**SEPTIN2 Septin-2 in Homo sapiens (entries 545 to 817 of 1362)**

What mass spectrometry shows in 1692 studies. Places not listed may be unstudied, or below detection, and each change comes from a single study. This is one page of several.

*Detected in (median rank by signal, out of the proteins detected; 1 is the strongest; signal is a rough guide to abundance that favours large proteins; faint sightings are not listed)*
- kidney cortex — rank 480 of 3100 (3 studies, 440 to 1000)
- KBM-7 cells — rank 760 of 7500 (1 study)
- intestinal organoid monolayers (Homo sapiens with microbial community) — rank 690 of 6300 (1 study)
- A549-ACE2 cells (Homo sapiens with Severe acute respiratory syndrome coronavirus 2) — rank 660 of 5700 (3 studies, 510 to 740)
- MM6 cells — rank 670 of 5900 (1 study)
- acute myeloid leukemia cells — rank 570 of 4300 (1 study)
- pheochromocytoma cells — rank 530 of 3600 (1 study)
- A549 cells (Homo sapiens with Simian adenovirus Y25 with Severe acute respiratory syndrome coronavirus 2) — rank 700 of 6400 (1 study)
- SW480 and SW620 cells — rank 530 of 3700 (1 study)
- subcutaneous adipose tissue — rank 490 of 3100 (4 studies, 400 to 540)
- dermal microvascular endothelial cells — rank 720 of 6700 (2 studies, 480 to 950)
- pleura — rank 650 of 5500 (1 study)
- intermediate monocytes — rank 560 of 4100 (1 study)
- chronic lymphocytic leukemia cells — rank 540 of 3800 (3 studies, 250 to 790)
- astrocytes (Homo sapiens with Human immunodeficiency virus 1 with Severe acute respiratory syndrome coronavirus 2) — rank 660 of 5600 (1 study)
- Mono-Mac-6 cells — rank 680 of 6000 (1 study)
- A549 cells (Homo sapiens with Influenza B virus) — rank 640 of 5300 (1 study)
- thyroid — rank 390 of 1900 (3 studies, 390 to 950)
- T47D cells — rank 580 of 4300 (8 studies, middle half 410 to 770)
- induced neurons — rank 680 of 5900 (5 studies, 380 to 890)
- diffuse intrinsic pontine glioma cells — rank 450 of 2600 (1 study)
- Hs 578T cells — rank 670 of 5600 (2 studies, 650 to 680)
- AC16 cells — rank 710 of 6500 (2 studies, 420 to 1000)
- EOL-1 cells — rank 680 of 5900 (1 study)
- colon mucosa — rank 510 of 3300 (3 studies, 350 to 620)
- LX-2 cells — rank 760 of 7300 (2 studies, 410 to 1100)
- cortical neurons — rank 420 of 2200 (1 study)
- A549-ACE2 cells — rank 680 of 5700 (3 studies, 480 to 740)
- breast lobules — rank 270 of 900 (1 study)
- tumor pericytes — rank 670 of 5600 (1 study)
- PL45 cells — rank 450 of 2500 (1 study)
- SF188 cells — rank 470 of 2800 (1 study)
- ME-1 cells — rank 680 of 5800 (1 study)
- SK-HEP-1 cells — rank 540 of 3600 (1 study)
- pancreatic cancer cells — rank 720 of 6300 (3 studies, 570 to 1200)
- bone marrow leukemic blasts — rank 420 of 2200 (1 study)
- ovarian clear cell carcinoma cells — rank 710 of 6100 (1 study)
- RS4;11 cells — rank 700 of 5800 (1 study)
- A375 cells — rank 690 of 5600 (14 studies, middle half 560 to 820)
- NB4 cells — rank 640 of 4900 (2 studies, 550 to 730)
- MKN cells — rank 430 of 2200 (1 study)
- iPSC-derived microglia — rank 640 of 4800 (4 studies, 440 to 950)
- spinal cord — rank 260 of 820 (1 study)
- OCI-Ly1 cells — rank 820 of 7900 (1 study)
- cardiac microtissue — rank 530 of 3300 (1 study)
- HEK293 cells — rank 670 of 5300 (54 studies, middle half 520 to 800)
- temporal cortex — rank 640 of 4800 (2 studies, 570 to 720)
- breast tumor — rank 530 of 3200 (9 studies, middle half 390 to 620)
- cartilage chondrocytes — rank 520 of 3100 (1 study)
- aortic smooth muscle cells — rank 680 of 5300 (1 study)
- colon goblet cells — rank 770 of 6800 (1 study)
- SW620 cells — rank 670 of 5000 (6 studies, 620 to 1200)
- trophoblast stem cells — rank 680 of 5200 (2 studies, 390 to 970)
- T24 cells — rank 630 of 4400 (4 studies, 370 to 1200)
- left ventricle — rank 670 of 5000 (5 studies, 290 to 1200)
- NCI-H1568 cells — rank 800 of 7200 (1 study)
- ileal surface epithelium — rank 310 of 1100 (1 study)
- RC-K8 cells — rank 850 of 7800 (1 study)
- HL-60 cells — rank 640 of 4500 (6 studies, 320 to 1200)
- internal thoracic artery endothelial cells — rank 520 of 3000 (1 study)
- SKM-1 cells — rank 740 of 6000 (1 study)
- EGI-1 cells — rank 730 of 5800 (1 study)
- SW1710 cells — rank 480 of 2500 (1 study)
- PLB-985 cells — rank 740 of 5900 (1 study)
- Huh7 cells (Homo sapiens with Severe acute respiratory syndrome coronavirus 2) — rank 740 of 5900 (2 studies, 420 to 1100)
- SUP-T1 cells — rank 500 of 2700 (2 studies, 330 to 680)
- MCF10A cells — rank 570 of 3400 (11 studies, middle half 500 to 780)
- AMO-1 cells — rank 610 of 3900 (2 studies, 550 to 670)
- intervertebral disc (Homo sapiens with Mycobacterium tuberculosis) — rank 360 of 1400 (1 study)
- Kasumi-1 cells — rank 690 of 5000 (2 studies, 400 to 980)
- epithelial cells — rank 520 of 2900 (1 study)
- skeletal muscle organoids — rank 300 of 920 (1 study)
- TEX cells — rank 800 of 6800 (1 study)
- peripheral blood AML blasts — rank 730 of 5500 (1 study)
- skin — rank 480 of 2400 (14 studies, middle half 360 to 660)
- MNT-1 cells — rank 740 of 5800 (2 studies, 510 to 980)
- nasal mucosa — rank 480 of 2400 (2 studies, 240 to 720)
- A431/CCKBR cells — rank 580 of 3500 (1 study)
- OCI-AML2 cells — rank 770 of 6100 (1 study)
- Ishikawa cells — rank 720 of 5400 (2 studies, 690 to 750)
- NCI-H23 cells — rank 730 of 5400 (2 studies, 680 to 780)
- OVCAR-3 cells — rank 850 of 7300 (3 studies, 660 to 2500)
- monocyte-derived macrophages — rank 620 of 3900 (10 studies, middle half 510 to 760)
- chorionic villi — rank 340 of 1100 (2 studies, 220 to 450)
- COR-L24 cells — rank 920 of 8500 (1 study)
- prostate cancer cells — rank 840 of 7100 (3 studies, 590 to 1000)
- tumor interstitial fluid — rank 370 of 1400 (2 studies, 260 to 480)
- HepG2 cells — rank 770 of 5800 (21 studies, middle half 580 to 1000)
- terminal ileum — rank 390 of 1500 (1 study)
- bone marrow plasma cells — rank 710 of 4900 (2 studies, 540 to 870)
- HCCLM3 cells — rank 770 of 5800 (1 study)
- liver microtissues — rank 360 of 1300 (1 study)
- brain capillary — rank 200 of 390 (1 study)
- transplanted colon organoids — rank 690 of 4700 (1 study)
- medulla-derived Silk-Ovarioids — rank 240 of 580 (1 study)
- SW48 cells — rank 590 of 3400 (1 study)
- ABC-1 cells — rank 590 of 3300 (1 study)
- embryoid bodies — rank 870 of 7200 (1 study)
- aortic valve — rank 630 of 3800 (1 study)
- 293T cells — rank 750 of 5400 (2 studies, 470 to 1000)
- HEK293T cells — rank 700 of 4700 (50 studies, middle half 480 to 930)
- pancreas — rank 610 of 3600 (6 studies, 520 to 2300)
- distal colon — rank 410 of 1600 (1 study)
- HEL92.1.7 cells — rank 780 of 5800 (1 study)
- BT-549 cells — rank 790 of 5900 (4 studies, 500 to 820)
- ML-2 cells — rank 790 of 5800 (1 study)
- proximal colon — rank 410 of 1600 (1 study)
- MCF-7 cells — rank 670 of 4200 (37 studies, middle half 540 to 980)
- mature scar — rank 390 of 1400 (1 study)
- brain parenchyma — rank 250 of 570 (1 study)
- muscle-tendon tissue — rank 570 of 3000 (1 study)
- HLE-B3 cells — rank 710 of 4600 (1 study)
- T cells — rank 640 of 3700 (7 studies, 300 to 1000)
- MDA-MB-415 cells — rank 660 of 4000 (1 study)
- MDA-MB-231-LM2 cells — rank 780 of 5600 (1 study)
- colorectal cancer organoids — rank 720 of 4600 (4 studies, 480 to 950)
- KM12 cells — rank 780 of 5500 (2 studies, 170 to 1400)
- HaCaT cells (Homo sapiens with Human alphaherpesvirus 1) — rank 800 of 5800 (1 study)
- amnion — rank 490 of 2100 (1 study)
- Huh1 cells — rank 810 of 5900 (2 studies, 740 to 880)
- THP-1 cells — rank 710 of 4400 (20 studies, middle half 530 to 950)
- H1688 cells — rank 500 of 2200 (1 study)
- VL-17A cells — rank 840 of 6100 (1 study)
- iPSC-derived neural stem cells — rank 420 of 1500 (1 study)
- CD8+ CAR-T cells — rank 860 of 6400 (1 study)
- SUIT-2.028 cells — rank 450 of 1700 (1 study)
- 22Rv1 cells — rank 770 of 5100 (9 studies, middle half 640 to 900)
- cerebral arteries — rank 220 of 430 (1 study)
- Huh7 xenograft tumor (Homo sapiens with Mus musculus) — rank 720 of 4400 (1 study)
- MKL-1 cells (Homo sapiens with Merkel cell polyomavirus) — rank 680 of 3900 (1 study)
- endothelial cells — rank 560 of 2700 (2 studies, 440 to 690)
- MOLM-13 cells — rank 760 of 4800 (4 studies, 570 to 920)
- colon organoids — rank 640 of 3300 (3 studies, 370 to 830)
- 1BR3-hTERT cells — rank 960 of 7400 (1 study)
- anterior lens capsule — rank 820 of 5500 (1 study)
- iPSC-derived neural stem cells (Homo sapiens with Dengue virus) — rank 430 of 1500 (1 study)
- MSTO-211H spheroids — rank 210 of 360 (1 study)
- oral squamous cell carcinoma tissue — rank 460 of 1700 (1 study)
- monocytes — rank 610 of 2900 (4 studies, 580 to 1300)
- placenta — rank 450 of 1600 (3 studies, 340 to 540)
- Caco-2 cells — rank 760 of 4500 (7 studies, 410 to 1200)
- UMRC-2 cells — rank 560 of 2400 (1 study)
- THP-1 macrophages (Homo sapiens with Vaccinia virus) — rank 960 of 7200 (1 study)
- OV81.2 cells — rank 960 of 7200 (1 study)
- meninges — rank 600 of 2800 (2 studies, 480 to 710)
- cerebellum — rank 690 of 3700 (5 studies, 320 to 880)
- pancreatic β-like cell spheroids — rank 550 of 2400 (1 study)
- cartilage — rank 280 of 620 (1 study)
- PeTa cells — rank 690 of 3700 (1 study)
- cortex-derived Silk-Ovarioids — rank 280 of 580 (1 study)
- iPSC-derived cardiomyocyte differentiation culture — rank 760 of 4400 (1 study)
- arterial media — rank 300 of 670 (1 study)
- jejunal enteroids — rank 940 of 6700 (1 study)
- NCI-H929 cells — rank 1100 of 8500 (1 study)
- kidney — rank 600 of 2700 (10 studies, middle half 470 to 710)
- pancreatic islets — rank 800 of 4700 (3 studies, 600 to 840)
- alveolar type 2 epithelial cells — rank 600 of 2600 (1 study)
- H1975 cells — rank 640 of 3000 (1 study)
- activated CD4+ T cells — rank 690 of 3400 (1 study)
- RPMI-8226 cells — rank 820 of 4900 (3 studies, 700 to 1300)
- Calu-3 cells — rank 1000 of 7400 (2 studies, 560 to 1500)
- Huh7 cells (Homo sapiens with Poliovirus) — rank 500 of 1800 (1 study)
- peripheral nerve — rank 250 of 450 (1 study)
- EA.hy926 cells — rank 1100 of 7900 (2 studies, 810 to 1300)
- meningioma — rank 390 of 1100 (3 studies, 210 to 400)
- triple-negative breast cancer cells — rank 570 of 2300 (1 study)
- LNCaP cells — rank 840 of 5000 (8 studies, middle half 660 to 990)
- Huh7 cells (Homo sapiens with Zika virus) — rank 510 of 1800 (1 study)
- THP-1 macrophages — rank 760 of 4000 (10 studies, middle half 670 to 940)
- LNCaP-abl cells — rank 520 of 1900 (1 study)
- Patu-T cells — rank 630 of 2800 (1 study)
- iPSC-derived neural stem cells (Homo sapiens with Zika virus) — rank 460 of 1500 (1 study)
- SeAx cells — rank 710 of 3500 (1 study)
- AGS cells — rank 880 of 5300 (3 studies, 690 to 930)
- umbilical artery — rank 270 of 500 (1 study)
- MCF7 and T47D cells — rank 1000 of 7400 (1 study)
- right atrial appendage — rank 760 of 3900 (1 study)
- 293T cells (Homo sapiens with Severe acute respiratory syndrome coronavirus 2) — rank 1100 of 7600 (1 study)
- cervical squamous cell carcinoma cells — rank 970 of 6300 (1 study)
- monocytes (Homo sapiens with Zika virus) — rank 650 of 2800 (1 study)
- lung fibroblasts on scaffold — rank 240 of 390 (1 study)
- NUGC cells — rank 580 of 2200 (1 study)
- HBLAK cells — rank 600 of 2400 (1 study)
- HaCaT cells — rank 590 of 2300 (10 studies, middle half 570 to 670)
- THP-1 cells (Homo sapiens with Semliki Forest virus) — rank 870 of 4900 (1 study)
- CD8+ T cells — rank 570 of 2100 (3 studies, 310 to 1000)
- striatum — rank 360 of 840 (1 study)
- urothelial tumoroids — rank 770 of 3800 (1 study)
- LUHMES cells — rank 860 of 4700 (2 studies, 550 to 1200)
- bile duct — rank 650 of 2800 (2 studies, 360 to 950)
- SK-MEL-239 cells — rank 850 of 4700 (1 study)
- jejunal mucosa — rank 1000 of 6400 (1 study)
- gastric tumor stroma — rank 490 of 1500 (1 study)
- right ventricle myocardium — rank 640 of 2600 (1 study)
- lung alveoli — rank 520 of 1700 (1 study)
- proximal tubular epithelial cells — rank 1000 of 6400 (1 study)
- motor cortex — rank 700 of 3000 (1 study)
- exocrine pancreas — rank 970 of 5800 (2 studies, 830 to 1100)
- BPH1 cells — rank 500 of 1600 (1 study)
- outer annulus fibrosus — rank 500 of 1500 (1 study)
- iPS cells — rank 740 of 3400 (5 studies, 620 to 830)
- abdominal aorta — rank 320 of 600 (1 study)
- left ventricle myocardium — rank 680 of 2700 (2 studies, 590 to 770)
- K562 cells — rank 980 of 5700 (22 studies, middle half 760 to 1200)
- SEM cells — rank 1200 of 8100 (1 study)
- reticulocytes — rank 450 of 1200 (1 study)
- ascending colon — rank 630 of 2300 (1 study)
- gingival epithelial cells — rank 440 of 1100 (1 study)
- HFF cells infected with parasites (Toxoplasma gondii with Homo sapiens) — rank 840 of 4000 (1 study)
- OMM2.3 cells — rank 760 of 3300 (1 study)
- lymph node perfusate — rank 510 of 1500 (1 study)
- THP-1 cells (Homo sapiens with Mycobacterium marinum) — rank 740 of 3100 (1 study)
- H460 cells — rank 920 of 4800 (2 studies, 870 to 980)
- AML blasts — rank 1000 of 5800 (2 studies, 610 to 1400)
- upper respiratory tract swabs (Homo sapiens with Severe acute respiratory syndrome coronavirus 2) — rank 470 of 1200 (1 study)
- JJN-3 cells — rank 1200 of 8400 (1 study)
- epidermal keratinocytes — rank 730 of 2900 (3 studies, 330 to 1200)
- KM12L4a cells — rank 1000 of 5600 (1 study)
- 1411H cells — rank 620 of 2100 (1 study)
- 3D bone model — rank 790 of 3300 (1 study)
- liver — rank 940 of 4700 (21 studies, middle half 810 to 1200)
- circulating osteoprogenitor cells — rank 740 of 2900 (1 study)
- HEL cells — rank 1000 of 5500 (1 study)
- MM.1S cells — rank 1000 of 5600 (8 studies, middle half 830 to 1100)
- stem cell-derived islets — rank 950 of 4700 (1 study)
- KMS-34 cells — rank 960 of 4700 (1 study)
- WaGa cells (Homo sapiens with Merkel cell polyomavirus) — rank 900 of 4200 (1 study)
- bone marrow — rank 870 of 3800 (2 studies, 780 to 960)
- SK-BR-3 cells — rank 1100 of 5600 (3 studies, 1000 to 1600)
- CuFi-5 cells — rank 860 of 3700 (1 study)
- A375R cells — rank 1100 of 5600 (1 study)
- RT-112 cells — rank 720 of 2600 (2 studies, 590 to 850)
- U1 cells (Homo sapiens with Human immunodeficiency virus 1) — rank 1100 of 6400 (1 study)
- macrophages — rank 860 of 3600 (2 studies, 670 to 1100)
- GP2d cells — rank 1100 of 6200 (1 study)
- interventricular septum — rank 1100 of 5400 (1 study)
- heart left ventricle — rank 800 of 3100 (5 studies, 600 to 1500)
- Burkitt lymphoma tumor — rank 1000 of 4900 (1 study)
- PL-21 cells — rank 1100 of 5700 (1 study)
- glioblastoma stem cells — rank 780 of 2900 (2 studies, 640 to 930)
- tear fluid — rank 750 of 2700 (6 studies, 610 to 1000)
- bone marrow reticulocytes — rank 610 of 1700 (1 study)
- ocular surface — rank 590 of 1600 (1 study)
- VM-Cub-1 cells — rank 720 of 2400 (1 study)
- prostate tumor xenograft — rank 570 of 1500 (1 study)
- vertebral bone marrow — rank 410 of 760 (1 study)
- HSC-6 cells — rank 850 of 3200 (1 study)
- inner annulus fibrosus — rank 460 of 970 (1 study)
- esophageal epithelium — rank 750 of 2500 (1 study)
- temporal artery — rank 970 of 4200 (1 study)
- epidermis of skin equivalent — rank 910 of 3700 (1 study)
- UM-UC-3 cells — rank 970 of 4100 (2 studies, 730 to 1200)
- U937 cells — rank 1100 of 5400 (6 studies, 860 to 2000)
- epidermis — rank 720 of 2300 (3 studies, 360 to 760)
- NCM460 cells — rank 560 of 1300 (1 study)
- HEK293T cells (Homo sapiens with Human immunodeficiency virus 1) — rank 430 of 800 (1 study)
- AML cells — rank 1200 of 5800 (4 studies, 450 to 2900)
- tumor-associated macrophages — rank 1000 of 4700 (2 studies, 360 to 1700)
- CD4+ CAR-T cells — rank 1100 of 5100 (1 study)
- left atrial appendage — rank 720 of 2200 (1 study)
- subplate — rank 450 of 830 (1 study)
- LM2 cells — rank 1300 of 7400 (1 study)
- honeycomb cyst airway — rank 930 of 3500 (1 study)
- occipital artery — rank 1000 of 4200 (1 study)
- B-ALL cells — rank 670 of 1800 (1 study)
- amniotic fluid cells — rank 740 of 2200 (2 studies, 730 to 750)
- MUTZ-3 cells — rank 1000 of 4200 (1 study)
- Huh7 cells (Homo sapiens with Dengue virus) — rank 670 of 1800 (1 study)
- liver spheroids — rank 950 of 3600 (2 studies, 920 to 980)
- pluripotent stem cells — rank 1200 of 5600 (1 study)
- mural thrombus — rank 660 of 1700 (1 study)
- metastatic tumor — rank 730 of 2100 (1 study)
- naive pluripotent stem cells — rank 1100 of 4300 (1 study)